Proteins of small extracellular vesicles from CHO-K1 bioreactor cultures: stationary versus logarithmic growth phase

CHO-K1 cells, the hamster ovary line widely used to make therapeutic proteins, were grown in suspension in serum-free medium in 2 L batch bioreactors. Small extracellular vesicles were recovered from the culture broth by filtration and ultracentrifugation during exponential growth and again once growth had stopped in stationary phase. Exosomes form inside endosomes, so their cargo can reflect the state of the secreting cells.

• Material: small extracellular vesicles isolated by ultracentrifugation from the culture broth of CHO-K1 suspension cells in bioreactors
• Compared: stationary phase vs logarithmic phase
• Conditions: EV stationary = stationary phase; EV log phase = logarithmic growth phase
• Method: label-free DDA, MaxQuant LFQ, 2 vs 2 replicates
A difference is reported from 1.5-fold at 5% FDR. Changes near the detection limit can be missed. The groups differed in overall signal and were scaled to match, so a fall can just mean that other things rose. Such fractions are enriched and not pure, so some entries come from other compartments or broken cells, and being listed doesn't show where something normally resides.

Of 208 proteins tested, 3 were higher and 1 lower in “EV stationary” than in “EV log phase”.

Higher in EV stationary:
• I79_022367, Nucleobindin-2 [G3IF52] [29-fold, 2/2 agree]
• Gaa, Lysosomal alpha-glucosidase [G3HTE5] [7.8-fold, 2/2 agree]
• Ctsb, Cathepsin B [G3H0L9] [4.7-fold, 2/2 agree]

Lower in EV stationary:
• Kif23, Kinesin-like protein [G3H3R6] [13-fold, 2/2 agree]

The lysosomal hydrolases cathepsin B and lysosomal alpha-glucosidase are higher in stationary-phase vesicles, while the cytokinesis kinesin Kif23 is lower, which fits a culture with fewer dividing cells. Vesicle preparations from the exponential phase gave few quantifiable proteins, so many proteins could only be compared in a small subset. Ultracentrifuged pellets can also carry other vesicle types and protein aggregates.